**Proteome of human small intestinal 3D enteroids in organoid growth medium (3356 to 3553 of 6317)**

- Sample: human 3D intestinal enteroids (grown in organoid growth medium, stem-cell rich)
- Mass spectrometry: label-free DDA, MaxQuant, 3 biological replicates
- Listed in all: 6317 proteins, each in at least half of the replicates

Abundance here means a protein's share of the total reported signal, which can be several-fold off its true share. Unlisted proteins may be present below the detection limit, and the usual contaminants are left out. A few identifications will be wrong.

| rank | gene name | name | abundance (ppm) |
| --- | --- | --- | --- |
| 3356 | MRPL50 | Large ribosomal subunit protein mL50 | 16 |
| 3357 | HTRA1 | Serine protease HTRA1 | 16 |
| 3358 | AATF | Protein AATF | 16 |
| 3359 | TXNRD2 | Thioredoxin reductase 2, mitochondrial | 16 |
| 3360 | PIK3CB | Phosphatidylinositol 4,5-bisphosphate 3-kinase catalytic subunit beta isoform | 16 |
| 3361 | TSPAN15 | Tetraspanin-15 | 16 |
| 3362 | MTA1 | Metastasis-associated protein MTA1 | 16 |
| 3363 | IFIT2 | Interferon-induced protein with tetratricopeptide repeats 2 | 16 |
| 3364 | ITPK1 | Inositol-tetrakisphosphate 1-kinase | 16 |
| 3365 | USP8 | Ubiquitin carboxyl-terminal hydrolase 8 | 16 |
| 3366 | UBXN7 | UBX domain-containing protein 7 | 16 |
| 3367 | EMC10 | ER membrane protein complex subunit 10 | 16 |
| 3368 | HLA-G | HLA class I histocompatibility antigen, alpha chain G | 16 |
| 3369 | MRPL18 | Large ribosomal subunit protein uL18m | 16 |
| 3370 | RBM27 | RNA-binding protein 27 | 16 |
| 3371 | WNT3A | Protein Wnt-3a | 16 |
| 3372 | PTRHD1 | Putative peptidyl-tRNA hydrolase PTRHD1 | 16 |
| 3373 | NUDT9 | ADP-ribose pyrophosphatase, mitochondrial | 16 |
| 3374 | SLFN5 | Schlafen family member 5 | 16 |
| 3375 | ARHGAP35 | Rho GTPase-activating protein 35 | 16 |
| 3376 | TIMMDC1 | Complex I assembly factor TIMMDC1, mitochondrial | 16 |
| 3377 | DCP1A | mRNA-decapping enzyme 1A | 16 |
| 3378 | MAP2K6 | Dual specificity mitogen-activated protein kinase kinase 6 | 16 |
| 3379 | TMEM70 | Transmembrane protein 70, mitochondrial | 16 |
| 3380 | XPO4 | Exportin-4 | 16 |
| 3381 | KRTCAP3 | Keratinocyte-associated protein 3 | 16 |
| 3382 | SRP19 | Signal recognition particle 19 kDa protein | 16 |
| 3383 | BABAM2 | BRISC and BRCA1-A complex member 2 | 16 |
| 3384 | SLC27A3 | Long-chain fatty acid transport protein 3 | 16 |
| 3385 | XPO5 | Exportin-5 | 16 |
| 3386 | ALKBH5 | RNA demethylase ALKBH5 | 16 |
| 3387 | TRIP4 | Activating signal cointegrator 1 | 16 |
| 3388 | ASPSCR1 | Tether containing UBX domain for GLUT4 | 15 |
| 3389 | FAM98C | Protein FAM98C | 15 |
| 3390 | CASP7 | Caspase-7 | 15 |
| 3391 | PDP1 | [Pyruvate dehydrogenase [acetyl-transferring]]-phosphatase 1, mitochondrial | 15 |
| 3392 | GEMIN4 | Gem-associated protein 4 | 15 |
| 3393 | EHBP1L1 | EH domain-binding protein 1-like protein 1 | 15 |
| 3394 | CYB561D2 | Transmembrane reductase CYB561D2 | 15 |
| 3395 | RP2 | Protein XRP2 | 15 |
| 3396 | PPWD1 | Peptidylprolyl isomerase domain and WD repeat-containing protein 1 | 15 |
| 3397 | NOP16 | Nucleolar protein 16 | 15 |
| 3398 | NCAPG | Condensin complex subunit 3 | 15 |
| 3399 | CADM1 | Cell adhesion molecule 1 | 15 |
| 3400 | TMEM141 | Transmembrane protein 141 | 15 |
| 3401 | MAD1L1 | Mitotic spindle assembly checkpoint protein MAD1 | 15 |
| 3402 | IMPA2 | Inositol monophosphatase 2 | 15 |
| 3403 | NUBP1 | Cytosolic Fe-S cluster assembly factor NUBP1 | 15 |
| 3404 | CCNY | Cyclin-Y | 15 |
| 3405 | KPNA2 | Importin subunit alpha-1 | 15 |
| 3406 | ARAP1 | Arf-GAP with Rho-GAP domain, ANK repeat and PH domain-containing protein 1 | 15 |
| 3407 | KLC2 | Kinesin light chain 2 | 15 |
| 3408 | XAB2 | Pre-mRNA-splicing factor SYF1 | 15 |
| 3409 | RIC8A | Chaperone Ric-8A | 15 |
| 3410 | KIAA1671 | Uncharacterized protein KIAA1671 | 15 |
| 3411 | ATPAF1 | ATP synthase mitochondrial F1 complex assembly factor 1 | 15 |
| 3412 | THOC6 | THO complex subunit 6 | 15 |
| 3413 | MOCOS | Molybdenum cofactor sulfurase | 15 |
| 3414 | ITCH | E3 ubiquitin-protein ligase Itchy homolog | 15 |
| 3415 | TRABD | TraB domain-containing protein | 15 |
| 3416 | SNX27 | Sorting nexin-27 | 15 |
| 3417 | BIN3 | Bridging integrator 3 | 15 |
| 3418 | PPP1R14B | Protein phosphatase 1 regulatory subunit 14B | 15 |
| 3419 | ATR | Serine/threonine-protein kinase ATR | 15 |
| 3420 | FAM210A | Protein FAM210A | 15 |
| 3421 | WDR13 | WD repeat-containing protein 13 | 15 |
| 3422 | SFXN4 | Sideroflexin-4 | 15 |
| 3423 | AMFR | E3 ubiquitin-protein ligase AMFR | 15 |
| 3424 | KALRN | Kalirin | 15 |
| 3425 | EXOSC8 | Exosome complex component RRP43 | 15 |
| 3426 | PKP1 | Plakophilin-1 | 15 |
| 3427 | IGBP1 | Immunoglobulin-binding protein 1 | 15 |
| 3428 | COMMD3 | COMM domain-containing protein 3 | 15 |
| 3429 | LIMS1 | LIM and senescent cell antigen-like-containing domain protein 1 | 15 |
| 3430 | NF1 | Neurofibromin | 15 |
| 3431 | PIN1 | Peptidyl-prolyl cis-trans isomerase NIMA-interacting 1 | 15 |
| 3432 | UBASH3B | Ubiquitin-associated and SH3 domain-containing protein B | 15 |
| 3433 | MISP3 | Uncharacterized protein MISP3 | 15 |
| 3434 | GTF2F2 | General transcription factor IIF subunit 2 | 15 |
| 3435 | TOM1L1 | TOM1-like protein 1 | 15 |
| 3436 | SCLY | Selenocysteine lyase | 15 |
| 3437 | H7C417 | CRAL-TRIO domain-containing protein | 15 |
| 3438 | NEMF | Ribosome quality control complex subunit NEMF | 15 |
| 3439 | LRSAM1 | E3 ubiquitin-protein ligase LRSAM1 | 15 |
| 3440 | STX8 | Syntaxin-8 | 15 |
| 3441 | FBXO7 | F-box only protein 7 | 15 |
| 3442 | TTYH3 | Protein tweety homolog 3 | 15 |
| 3443 | PCK1 | Phosphoenolpyruvate carboxykinase, cytosolic [GTP] | 15 |
| 3444 | TMEM63A | Mechanosensitive cation channel TMEM63A | 15 |
| 3445 | PIGU | GPI-anchor transamidase component PIGU | 15 |
| 3446 | VKORC1L1 | Vitamin K epoxide reductase complex subunit 1-like protein 1 | 15 |
| 3447 | BCL10 | B-cell lymphoma/leukemia 10 | 15 |
| 3448 | FNDC3A | Fibronectin type-III domain-containing protein 3A | 15 |
| 3449 | STAMBP | STAM-binding protein | 15 |
| 3450 | ORC2 | Origin recognition complex subunit 2 | 15 |
| 3451 | UAP1 | UDP-N-acetylhexosamine pyrophosphorylase | 15 |
| 3452 | CMTM6 | CKLF-like MARVEL transmembrane domain-containing protein 6 | 15 |
| 3453 | PHC2 | Polyhomeotic-like protein 2 | 15 |
| 3454 | ELP3 | Elongator complex protein 3 | 15 |
| 3455 | PDYN | Proenkephalin-B | 15 |
| 3456 | SREK1 | Splicing regulatory glutamine/lysine-rich protein 1 | 15 |
| 3457 | NCOR1 | Nuclear receptor corepressor 1 | 15 |
| 3458 | ARHGAP12 | Rho GTPase-activating protein 12 | 15 |
| 3459 | NOL11 | Nucleolar protein 11 | 15 |
| 3460 | H0YIV9 | Glutamyl-tRNA(Gln) amidotransferase subunit C, mitochondrial | 15 |
| 3461 | PLEKHA5 | Pleckstrin homology domain-containing family A member 5 | 15 |
| 3462 | MDN1 | Midasin | 15 |
| 3463 | MMAB | Corrinoid adenosyltransferase MMAB | 15 |
| 3464 | CDC23 | Cell division cycle protein 23 homolog | 15 |
| 3465 | GSK3B | Glycogen synthase kinase-3 beta | 15 |
| 3466 | NDUFAF3 | NADH dehydrogenase [ubiquinone] 1 alpha subcomplex assembly factor 3 | 15 |
| 3467 | CHMP3 | Charged multivesicular body protein 3 | 15 |
| 3468 | DPCD | Protein DPCD | 15 |
| 3469 | SNAPIN | SNARE-associated protein Snapin | 15 |
| 3470 | METTL1 | tRNA (guanine-N(7)-)-methyltransferase | 15 |
| 3471 | METTL3 | N(6)-adenosine-methyltransferase catalytic subunit METTL3 | 15 |
| 3472 | PPP4R1 | Serine/threonine-protein phosphatase 4 regulatory subunit 1 | 15 |
| 3473 | DUSP3 | Dual specificity protein phosphatase 3 | 15 |
| 3474 | FCHO2 | F-BAR domain only protein 2 | 15 |
| 3475 | RBM42 | RNA-binding protein 42 | 15 |
| 3476 | LRRC41 | Leucine-rich repeat-containing protein 41 | 14 |
| 3477 | VPS52 | Vacuolar protein sorting-associated protein 52 homolog | 14 |
| 3478 | SLC35E1 | Solute carrier family 35 member E1 | 14 |
| 3479 | ALG9 | Alpha-1,2-mannosyltransferase ALG9 | 14 |
| 3480 | ATG3 | Ubiquitin-like-conjugating enzyme ATG3 | 14 |
| 3481 | CTR9 | RNA polymerase-associated protein CTR9 homolog | 14 |
| 3482 | ARHGAP5 | Rho GTPase-activating protein 5 | 14 |
| 3483 | IWS1 | Protein IWS1 homolog | 14 |
| 3484 | C8orf33 | UPF0488 protein C8orf33 | 14 |
| 3485 | MYO1A | Unconventional myosin-Ia | 14 |
| 3486 | BAZ1B | Tyrosine-protein kinase BAZ1B | 14 |
| 3487 | ARHGEF12 | Rho guanine nucleotide exchange factor 12 | 14 |
| 3488 | NLRP2 | NACHT, LRR and PYD domains-containing protein 2 | 14 |
| 3489 | PXDN | Peroxidasin homolog | 14 |
| 3490 | TXLNG | Gamma-taxilin | 14 |
| 3491 | FARP2 | FERM, ARHGEF and pleckstrin domain-containing protein 2 | 14 |
| 3492 | HEXIM1 | Protein HEXIM1 | 14 |
| 3493 | EPHB2 | Ephrin type-B receptor 2 | 14 |
| 3494 | HSPA12A | Heat shock 70 kDa protein 12A | 14 |
| 3495 | CUX1 | Protein CASP | 14 |
| 3496 | ELAC2 | Zinc phosphodiesterase ELAC protein 2 | 14 |
| 3497 | DPF2 | Zinc finger protein ubi-d4 | 14 |
| 3498 | PRKD2 | Serine/threonine-protein kinase D2 | 14 |
| 3499 | ETV6 | Transcription factor ETV6 | 14 |
| 3500 | CNOT11 | CCR4-NOT transcription complex subunit 11 | 14 |
| 3501 | ARID1A | AT-rich interactive domain-containing protein 1A | 14 |
| 3502 | TRUB1 | Pseudouridylate synthase TRUB1 | 14 |
| 3503 | RIN1 | Ras and Rab interactor 1 | 14 |
| 3504 | CLIP1 | CAP-Gly domain-containing linker protein 1 | 14 |
| 3505 | SLC1A4 | Neutral amino acid transporter A | 14 |
| 3506 | OSBPL1A | Oxysterol-binding protein-related protein 1 | 14 |
| 3507 | LAMTOR2 | Ragulator complex protein LAMTOR2 | 14 |
| 3508 | NDC1 | Nucleoporin NDC1 | 14 |
| 3509 | SMAP | Small acidic protein | 14 |
| 3510 | NUSAP1 | Nucleolar and spindle-associated protein 1 | 14 |
| 3511 | SH3BGRL | Adapter SH3BGRL | 14 |
| 3512 | PPP1R9A | Neurabin-1 | 14 |
| 3513 | ADGRE5 | Adhesion G protein-coupled receptor E5 | 14 |
| 3514 | LRCH4 | Leucine-rich repeat and calponin homology domain-containing protein 4 | 14 |
| 3515 | NUDT1 | Oxidized purine nucleoside triphosphate hydrolase | 14 |
| 3516 | CLCC1 | Chloride channel CLIC-like protein 1 | 14 |
| 3517 | MUC13 | Mucin-13 | 14 |
| 3518 | GYG1 | Glycogenin-1 | 14 |
| 3519 | NUDT4 | Diphosphoinositol polyphosphate phosphohydrolase 2 | 14 |
| 3520 | ARHGAP27 | Rho GTPase-activating protein 27 | 14 |
| 3521 | MGME1 | Mitochondrial genome maintenance exonuclease 1 | 14 |
| 3522 | HSPB1 | Heat shock protein beta-1 | 14 |
| 3523 | SI | Sucrase-isomaltase, intestinal | 14 |
| 3524 | GOLPH3L | Golgi phosphoprotein 3-like | 14 |
| 3525 | PSMG1 | Proteasome assembly chaperone 1 | 14 |
| 3526 | CDC42EP5 | Cdc42 effector protein 5 | 14 |
| 3527 | FAM98A | Protein FAM98A | 14 |
| 3528 | RBP2 | Retinol-binding protein 2 | 14 |
| 3529 | RAB11FIP1 | Rab11 family-interacting protein 1 | 14 |
| 3530 | CLASP1 | CLIP-associating protein 1 | 14 |
| 3531 | STRN4 | Striatin-4 | 14 |
| 3532 | DERPC | Decreased expression in renal and prostate cancer protein | 14 |
| 3533 | PTDSS1 | Phosphatidylserine synthase 1 | 14 |
| 3534 | CTCF | Transcriptional repressor CTCF | 14 |
| 3535 | BSPRY | B box and SPRY domain-containing protein | 14 |
| 3536 | MAN1B1 | Endoplasmic reticulum mannosyl-oligosaccharide 1,2-alpha-mannosidase | 14 |
| 3537 | PRSS23 | Serine protease 23 | 14 |
| 3538 | CCDC90B | Coiled-coil domain-containing protein 90B, mitochondrial | 14 |
| 3539 | GCAT | 2-amino-3-ketobutyrate coenzyme A ligase, mitochondrial | 14 |
| 3540 | DOLPP1 | Dolichyldiphosphatase 1 | 14 |
| 3541 | NOL9 | Polynucleotide 5'-hydroxyl-kinase NOL9 | 14 |
| 3542 | CLK3 | Dual specificity protein kinase CLK3 | 14 |
| 3543 | LMF2 | Lipase maturation factor 2 | 14 |
| 3544 | YLPM1 | YLP motif-containing protein 1 | 14 |
| 3545 | AGPAT3 | 1-acyl-sn-glycerol-3-phosphate acyltransferase gamma | 14 |
| 3546 | PARN | Poly(A)-specific ribonuclease PARN | 14 |
| 3547 | NDRG3 | Protein NDRG3 | 14 |
| 3548 | BAG3 | BAG family molecular chaperone regulator 3 | 14 |
| 3549 | RPAP1 | RNA polymerase II-associated protein 1 | 14 |
| 3550 | TELO2 | Telomere length regulation protein TEL2 homolog | 14 |
| 3551 | IGFBP2 | Insulin-like growth factor-binding protein 2 | 14 |
| 3552 | MELTF | Melanotransferrin | 14 |
| 3553 | DHPS | Deoxyhypusine synthase | 14 |